# PA4643 (Secreted protein), Pseudomonas aeruginosa

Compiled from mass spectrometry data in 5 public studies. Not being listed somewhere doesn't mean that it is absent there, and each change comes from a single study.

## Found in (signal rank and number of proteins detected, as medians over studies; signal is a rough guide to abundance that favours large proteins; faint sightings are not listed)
cultured cells; rank 1500 of 3900 (3 studies, 550 to 2100)
cultured cells (Pseudomonas aeruginosa with Pseudomonas phage WCHPA-P1); rank 2300 of 3400 (1 study)

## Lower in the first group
oxaborole-resistant mutant 5 vs wild type [Pseudomonas aeruginosa cultured in LB medium to early stationary phase]: 2.2-fold (n=4)
oxaborole-resistant mutant 7 vs wild type [Pseudomonas aeruginosa cultured in LB medium to early stationary phase]: 3.7-fold (n=4)